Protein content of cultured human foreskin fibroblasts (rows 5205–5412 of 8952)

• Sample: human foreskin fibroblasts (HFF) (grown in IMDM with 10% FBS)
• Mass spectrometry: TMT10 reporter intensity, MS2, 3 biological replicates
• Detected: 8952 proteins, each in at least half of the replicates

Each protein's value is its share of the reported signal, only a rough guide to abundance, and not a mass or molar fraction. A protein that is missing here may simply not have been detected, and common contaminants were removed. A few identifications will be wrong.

• PPP1CC (Serine/threonine-protein phosphatase PP1-gamma catalytic subunit) [P36873] | 32 ppm
• PSRC1 (Proline/serine-rich coiled-coil protein 1) [Q6PGN9] | 32 ppm
• KANSL3 (KAT8 regulatory NSL complex subunit 3) [Q9P2N6] | 32 ppm
• PHF8 (Histone lysine demethylase PHF8) [Q9UPP1] | 32 ppm
• CEP112 (Centrosomal protein of 112 kDa) [Q8N8E3] | 32 ppm
• ASRGL1 (Isoaspartyl peptidase/L-asparaginase) [Q7L266] | 32 ppm
• MRPL52 (Large ribosomal subunit protein mL52) [Q86TS9] | 31 ppm
• TYW5 (tRNA wybutosine-synthesizing protein 5) [A2RUC4] | 31 ppm
• WEE1 (Wee1-like protein kinase) [P30291] | 31 ppm
• PDLIM3 (PDZ and LIM domain protein 3) [Q53GG5] | 31 ppm
• SEPTIN6 (Septin-6) [Q14141] | 31 ppm
• TAF3 (Transcription initiation factor TFIID subunit 3) [Q5VWG9] | 31 ppm
• RARS2 (Probable arginine--tRNA ligase, mitochondrial) [Q5T160] | 31 ppm
• TRAPPC6B (Trafficking protein particle complex subunit 6B) [Q86SZ2] | 31 ppm
• QTRT1 (Queuine tRNA-ribosyltransferase catalytic subunit 1) [Q9BXR0] | 31 ppm
• MFAP2 (Microfibrillar-associated protein 2) [P55001] | 31 ppm
• CPVL (Probable serine carboxypeptidase CPVL) [Q9H3G5] | 31 ppm
• UXS1 (UDP-glucuronic acid decarboxylase 1) [Q8NBZ7] | 31 ppm
• PTPRA (Receptor-type tyrosine-protein phosphatase alpha) [P18433] | 31 ppm
• PLEKHA1 (Pleckstrin homology domain-containing family A member 1) [Q9HB21] | 31 ppm
• MRPS17 (Small ribosomal subunit protein uS17m) [Q9Y2R5] | 31 ppm
• SGSH (N-sulphoglucosamine sulphohydrolase) [P51688] | 31 ppm
• ITM2C (Integral membrane protein 2C) [Q9NQX7] | 31 ppm
• ARLN (Sarcoplasmic/endoplasmic reticulum calcium ATPase regulator ARLN) [Q8WVX3] | 31 ppm
• ZNF8 (Zinc finger protein 8) [P17098] | 31 ppm
• BAD (Bcl2-associated agonist of cell death) [Q92934] | 31 ppm
• FCF1 (rRNA-processing protein FCF1 homolog) [Q9Y324] | 31 ppm
• EFEMP2 (EGF-containing fibulin-like extracellular matrix protein 2) [O95967] | 31 ppm
• ALAS1 (5-aminolevulinate synthase, non-specific, mitochondrial) [P13196] | 31 ppm
• ZKSCAN1 (Zinc finger protein with KRAB and SCAN domains 1) [P17029] | 31 ppm
• POTEE/POTEF (POTE ankyrin domain family member E) [Q6S8J3] | 31 ppm
• UQCRH/UQCRHL (Cytochrome b-c1 complex subunit 6, mitochondrial) [P07919] | 31 ppm
• PCBD2 (Pterin-4-alpha-carbinolamine dehydratase 2) [Q9H0N5] | 31 ppm
• MCUR1 (Mitochondrial calcium uniporter regulator 1) [Q96AQ8] | 31 ppm
• LRCH3 (DISP complex protein LRCH3) [Q96II8] | 31 ppm
• SHROOM4 (Protein Shroom4) [Q9ULL8] | 31 ppm
• EI24 (Etoposide-induced protein 2.4 homolog) [O14681] | 31 ppm
• SMAP2 (Stromal membrane-associated protein 2) [Q8WU79] | 31 ppm
• ACVR1 (Activin receptor type-1) [Q04771] | 31 ppm
• RMI2 (RecQ-mediated genome instability protein 2) [Q96E14] | 31 ppm
• DHDDS (Dehydrodolichyl diphosphate synthase complex subunit DHDDS) [Q86SQ9] | 31 ppm
• TCF4 (Transcription factor 4) [E9PH57] | 31 ppm
• CHKB (Choline/ethanolamine kinase) [Q9Y259] | 31 ppm
• FAM76B (Protein FAM76B) [Q5HYJ3] | 31 ppm
• PHF21A (PHD finger protein 21A) [Q96BD5] | 31 ppm
• SEC22A (Vesicle-trafficking protein SEC22a) [Q96IW7] | 31 ppm
• WDCP (WD repeat and coiled-coil-containing protein) [Q9H6R7] | 31 ppm
• CNTRL (Centriolin) [Q7Z7A1] | 31 ppm
• TBC1D7 (TBC1 domain family member 7) [Q9P0N9] | 31 ppm
• EFNB1 (Ephrin-B1) [P98172] | 31 ppm
• SLC25A46 (Mitochondrial outer membrane protein SLC25A46) [Q96AG3] | 31 ppm
• TOE1 (Target of EGR1 protein 1) [Q96GM8] | 31 ppm
• SLC7A3 (Cationic amino acid transporter 3) [Q8WY07] | 31 ppm
• C2orf76 (UPF0538 protein C2orf76) [Q3KRA6] | 31 ppm
• MRPS18A (Large ribosomal subunit protein mL66) [Q9NVS2] | 31 ppm
• ZC3H6 (Zinc finger CCCH domain-containing protein 6) [P61129] | 31 ppm
• EEF1AKMT4/EEF1AKMT4-ECE2 (EEF1A lysine methyltransferase 4) [P0DPD7] | 31 ppm
• L3HYPDH (Trans-3-hydroxy-L-proline dehydratase) [Q96EM0] | 31 ppm
• NOS1AP (Carboxyl-terminal PDZ ligand of neuronal nitric oxide synthase protein) [O75052] | 31 ppm
• HAUS4 (HAUS augmin-like complex subunit 4) [Q9H6D7] | 31 ppm
• LRIG2 (Leucine-rich repeats and immunoglobulin-like domains protein 2) [O94898] | 31 ppm
• HDAC4 (Histone deacetylase 4) [P56524] | 31 ppm
• OARD1 (ADP-ribose glycohydrolase OARD1) [Q9Y530] | 31 ppm
• CRLF3 (Cytokine receptor-like factor 3) [Q8IUI8] | 30 ppm
• NUP42 (Nucleoporin NUP42) [O15504] | 30 ppm
• MACIR (Macrophage immunometabolism regulator) [Q96GV9] | 30 ppm
• TSC22D2 (TSC22 domain family protein 2) [O75157] | 30 ppm
• FKBPL (FK506-binding protein-like) [Q9UIM3] | 30 ppm
• CLP1 (Polyribonucleotide 5'-hydroxyl-kinase Clp1) [Q92989] | 30 ppm
• ARIH2 (E3 ubiquitin-protein ligase ARIH2) [O95376] | 30 ppm
• TRAPPC13 (Trafficking protein particle complex subunit 13) [A5PLN9] | 30 ppm
• EPHA1 (Ephrin type-A receptor 1) [P21709] | 30 ppm
• CDO1 (Cysteine dioxygenase type 1) [Q16878] | 30 ppm
• MZT2B (Mitotic-spindle organizing protein 2B) [Q6NZ67] | 30 ppm
• VANGL1 (Vang-like protein 1) [Q8TAA9] | 30 ppm
• PRXL2B (Prostamide/prostaglandin F synthase) [Q8TBF2] | 30 ppm
• EEF1AKMT2 (EEF1A lysine methyltransferase 2) [Q5JPI9] | 30 ppm
• FADS2 (Acyl-CoA 6-desaturase) [O95864] | 30 ppm
• RRM2B (Ribonucleoside-diphosphate reductase subunit M2 B) [Q7LG56] | 30 ppm
• GABARAPL1 (Gamma-aminobutyric acid receptor-associated protein-like 1) [Q9H0R8] | 30 ppm
• GZF1 (GDNF-inducible zinc finger protein 1) [Q9H116] | 30 ppm
• ERCC6 (DNA excision repair protein ERCC-6) [Q03468] | 30 ppm
• CHKA (Choline kinase alpha) [P35790] | 30 ppm
• MIS18A (Protein Mis18-alpha) [Q9NYP9] | 30 ppm
• UBN2 (Ubinuclein-2) [Q6ZU65] | 30 ppm
• SGO2 (Shugoshin 2) [Q562F6] | 30 ppm
• FAM162A (Protein FAM162A) [Q96A26] | 30 ppm
• DHX35 (Probable ATP-dependent RNA helicase DHX35) [Q9H5Z1] | 30 ppm
• CDC20 (Cell division cycle protein 20 homolog) [Q12834] | 30 ppm
• SLC4A4 (Electrogenic sodium bicarbonate cotransporter 1) [Q9Y6R1] | 30 ppm
• NBR1 (Next to BRCA1 gene 1 protein) [Q14596] | 30 ppm
• ERGIC2 (Endoplasmic reticulum-Golgi intermediate compartment protein 2) [Q96RQ1] | 30 ppm
• TGFBRAP1 (Transforming growth factor-beta receptor-associated protein 1) [Q8WUH2] | 30 ppm
• KNSTRN (Small kinetochore-associated protein) [Q9Y448] | 30 ppm
• TRAPPC5 (Trafficking protein particle complex subunit 5) [Q8IUR0] | 30 ppm
• RAB29 (Ras-related protein Rab-7L1) [O14966] | 30 ppm
• ACADS (Short-chain specific acyl-CoA dehydrogenase, mitochondrial) [P16219] | 30 ppm
• ZNF592 (Zinc finger protein 592) [Q92610] | 30 ppm
• SDR39U1 (Epimerase family protein SDR39U1) [Q9NRG7] | 30 ppm
• PLGRKT (Plasminogen receptor (KT)) [Q9HBL7] | 30 ppm
• DACH1 (Dachshund homolog 1) [Q9UI36] | 30 ppm
• TPM1 [H0YNC7] | 30 ppm
• CTDSPL2 (CTD small phosphatase-like protein 2) [Q05D32] | 30 ppm
• POP7 (Ribonuclease P protein subunit p20) [O75817] | 30 ppm
• EGLN1 (Egl nine homolog 1) [Q9GZT9] | 30 ppm
• PFDN4 (Prefoldin subunit 4) [Q9NQP4] | 30 ppm
• NMNAT1 (Nicotinamide/nicotinic acid mononucleotide adenylyltransferase 1) [Q9HAN9] | 30 ppm
• RBPMS2 (RNA-binding protein with multiple splicing 2) [Q6ZRY4] | 30 ppm
• RNF130 (E3 ubiquitin-protein ligase RNF130) [Q86XS8] | 30 ppm
• MID1IP1 (Mid1-interacting protein 1) [Q9NPA3] | 30 ppm
• NADK2 (NAD kinase 2, mitochondrial) [Q4G0N4] | 30 ppm
• AMFR (E3 ubiquitin-protein ligase AMFR) [Q9UKV5] | 30 ppm
• CDYL (Chromodomain Y-like protein) [Q9Y232] | 30 ppm
• NPHP3 (Nephrocystin-3) [Q7Z494] | 30 ppm
• MICU2 (Calcium uptake protein 2, mitochondrial) [Q8IYU8] | 30 ppm
• YEATS4 (YEATS domain-containing protein 4) [O95619] | 30 ppm
• ADCY9 (Adenylate cyclase type 9) [O60503] | 30 ppm
• TRMT61A (tRNA (adenine(58)-N(1))-methyltransferase catalytic subunit TRMT61A) [Q96FX7] | 30 ppm
• GNA12 (Guanine nucleotide-binding protein subunit alpha-12) [Q03113] | 30 ppm
• CTSK (Cathepsin K) [P43235] | 30 ppm
• PRKAB1 (5'-AMP-activated protein kinase subunit beta-1) [Q9Y478] | 30 ppm
• NFAT5 (Nuclear factor of activated T-cells 5) [O94916] | 30 ppm
• NME6 (Nucleoside diphosphate kinase 6) [O75414] | 30 ppm
• ING4 (Inhibitor of growth protein 4) [Q9UNL4] | 30 ppm
• SLC17A5 (Sialin) [Q9NRA2] | 30 ppm
• NME4 (Nucleoside diphosphate kinase, mitochondrial) [O00746] | 30 ppm
• CCNT1 (Cyclin-T1) [O60563] | 30 ppm
• KLHL11 (Kelch-like protein 11) [Q9NVR0] | 30 ppm
• RTN3 (Reticulon-3) [O95197] | 30 ppm
• PHC1 (Polyhomeotic-like protein 1) [P78364] | 30 ppm
• USP33 (Ubiquitin carboxyl-terminal hydrolase 33) [Q8TEY7] | 30 ppm
• GRB10 (Growth factor receptor-bound protein 10) [Q13322] | 30 ppm
• ACOT8 (Acyl-coenzyme A thioesterase 8) [O14734] | 30 ppm
• ANGEL2 (Protein angel homolog 2) [Q5VTE6] | 30 ppm
• TGFB1 (Transforming growth factor beta-1 proprotein) [P01137] | 30 ppm
• ATF2 (Cyclic AMP-dependent transcription factor ATF-2) [P15336] | 30 ppm
• SIN3B (Paired amphipathic helix protein Sin3b) [O75182] | 30 ppm
• TMEM192 (Transmembrane protein 192) [Q8IY95] | 29 ppm
• NDEL1 (Nuclear distribution protein nudE-like 1) [Q9GZM8] | 29 ppm
• PHLDA2 (Pleckstrin homology-like domain family A member 2) [Q53GA4] | 29 ppm
• PSG5/PSG7/PSG4 (Pregnancy-specific beta-1-glycoprotein 5) [Q15238] | 29 ppm
• B3GAT3 (Galactosylgalactosylxylosylprotein 3-beta-glucuronosyltransferase 3) [O94766] | 29 ppm
• GNB1L (Guanine nucleotide-binding protein subunit beta-like protein 1) [Q9BYB4] | 29 ppm
• NECTIN1 (Nectin-1) [Q15223] | 29 ppm
• GMEB1 (Glucocorticoid modulatory element-binding protein 1) [Q9Y692] | 29 ppm
• BICRA (BRD4-interacting chromatin-remodeling complex-associated protein) [Q9NZM4] | 29 ppm
• RTN4IP1 (NAD(P)H oxidoreductase RTN4IP1, mitochondrial) [Q8WWV3] | 29 ppm
• WDR4 (tRNA (guanine-N(7)-)-methyltransferase non-catalytic subunit WDR4) [P57081] | 29 ppm
• NEFM (Neurofilament medium polypeptide) [P07197] | 29 ppm
• PMEL (Melanocyte protein PMEL) [P40967] | 29 ppm
• SLBP (Histone RNA hairpin-binding protein) [Q14493] | 29 ppm
• MTERF3 (Transcription termination factor 3, mitochondrial) [Q96E29] | 29 ppm
• MRPS25 (Small ribosomal subunit protein mS25) [P82663] | 29 ppm
• ATP1B1 (Sodium/potassium-transporting ATPase subunit beta-1) [P05026] | 29 ppm
• PDZD8 (PDZ domain-containing protein 8) [Q8NEN9] | 29 ppm
• CASP4 (Caspase-4) [P49662] | 29 ppm
• PROM1 (Prominin-1) [O43490] | 29 ppm
• FLCN (Folliculin) [Q8NFG4] | 29 ppm
• PIK3CA (Phosphatidylinositol 4,5-bisphosphate 3-kinase catalytic subunit alpha isoform) [P42336] | 29 ppm
• STX2 (Syntaxin-2) [P32856] | 29 ppm
• TOR3A (Torsin-3A) [Q9H497] | 29 ppm
• JADE1 (Protein Jade-1) [Q6IE81] | 29 ppm
• TRIM22 (E3 ubiquitin-protein ligase TRIM22) [Q8IYM9] | 29 ppm
• TRMT11 (tRNA (guanine(10)-N(2))-methyltransferase TRMT11) [Q7Z4G4] | 29 ppm
• BNIP2 (BCL2/adenovirus E1B 19 kDa protein-interacting protein 2) [Q12982] | 29 ppm
• IFT81 (Intraflagellar transport protein 81 homolog) [Q8WYA0] | 29 ppm
• FAM120C (Constitutive coactivator of PPAR-gamma-like protein 2) [Q9NX05] | 29 ppm
• RAVER2 (Ribonucleoprotein PTB-binding 2) [Q9HCJ3] | 29 ppm
• PANK1 (Pantothenate kinase 1) [Q8TE04] | 29 ppm
• ATP13A3 (Polyamine-transporting ATPase 13A3) [Q9H7F0] | 29 ppm
• VTI1A (Vesicle transport through interaction with t-SNAREs homolog 1A) [Q96AJ9] | 29 ppm
• PICK1 (PRKCA-binding protein) [Q9NRD5] | 29 ppm
• FAM133B/FAM133A (Protein FAM133B) [Q5BKY9] | 29 ppm
• RARRES2 (Retinoic acid receptor responder protein 2) [Q99969] | 29 ppm
• UIMC1 (BRCA1-A complex subunit RAP80) [Q96RL1] | 29 ppm
• CARNMT1 (Carnosine N-methyltransferase) [Q8N4J0] | 29 ppm
• SHANK2 (SH3 and multiple ankyrin repeat domains protein 2) [Q9UPX8] | 29 ppm
• LRWD1 (Leucine-rich repeat and WD repeat-containing protein 1) [Q9UFC0] | 29 ppm
• ALDH5A1 (Succinate-semialdehyde dehydrogenase, mitochondrial) [P51649] | 29 ppm
• CCNL2 (Cyclin-L2) [Q96S94] | 29 ppm
• RPRD1A (Regulation of nuclear pre-mRNA domain-containing protein 1A) [Q96P16] | 29 ppm
• CCDC134 (Coiled-coil domain-containing protein 134) [Q9H6E4] | 29 ppm
• ADAMTSL1 (ADAMTS-like protein 1) [Q8N6G6] | 29 ppm
• HDAC3 (Histone deacetylase 3) [O15379] | 29 ppm
• CNNM3 (Metal transporter CNNM3) [Q8NE01] | 29 ppm
• DSTYK (Dual serine/threonine and tyrosine protein kinase) [Q6XUX3] | 29 ppm
• DHX32 (Putative pre-mRNA-splicing factor ATP-dependent RNA helicase DHX32) [Q7L7V1] | 29 ppm
• PIK3R2 (Phosphatidylinositol 3-kinase regulatory subunit beta) [O00459] | 29 ppm
• WLS (Protein wntless homolog) [Q5T9L3] | 29 ppm
• TRMT6 (tRNA (adenine(58)-N(1))-methyltransferase non-catalytic subunit TRM6) [Q9UJA5] | 29 ppm
• PARP2 (Poly [ADP-ribose] polymerase 2) [Q9UGN5] | 29 ppm
• RAB3C (Ras-related protein Rab-3C) [Q96E17] | 29 ppm
• CUSTOS (Protein CUSTOS) [Q96C57] | 29 ppm
• RGPD3 (RanBP2-like and GRIP domain-containing protein 3) [A6NKT7] | 29 ppm
• DNAJC5 (DnaJ homolog subfamily C member 5) [Q9H3Z4] | 29 ppm
• PCLAF (PCNA-associated factor) [Q15004] | 29 ppm
• CRACD (Capping protein-inhibiting regulator of actin dynamics) [Q6ZU35] | 29 ppm
• TRABD (TraB domain-containing protein) [Q9H4I3] | 29 ppm
• DYM (Dymeclin) [Q7RTS9] | 29 ppm
• LCP1 (Plastin-2) [P13796] | 29 ppm
• PRCC (Proline-rich protein PRCC) [Q92733] | 29 ppm
• LSM12 (Protein LSM12) [Q3MHD2] | 29 ppm
• ANP32E (Acidic leucine-rich nuclear phosphoprotein 32 family member E) [Q9BTT0] | 29 ppm
• TUBGCP6 (Gamma-tubulin complex component 6) [Q96RT7] | 29 ppm
• TIMM8A (Mitochondrial import inner membrane translocase subunit Tim8 A) [O60220] | 29 ppm
• CDC42EP2 (Cdc42 effector protein 2) [O14613] | 29 ppm
• TJP3 (Tight junction protein ZO-3) [O95049] | 29 ppm
• CHCHD2/CHCHD2P9 (Coiled-coil-helix-coiled-coil-helix domain-containing protein 2) [Q9Y6H1] | 29 ppm